Olfactomedin-like domain-containing protein (OLFML1) in Felis catus [A0ABI7ZG61]

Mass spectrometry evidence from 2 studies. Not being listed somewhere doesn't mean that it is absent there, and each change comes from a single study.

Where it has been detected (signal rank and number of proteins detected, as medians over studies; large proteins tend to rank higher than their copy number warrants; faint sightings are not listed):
- connective tissue  no. 120 of 1800 (1 study)
- renal cortex  no. 1000 of 2600 (1 study)
- renal medulla  no. 1200 of 2400 (1 study)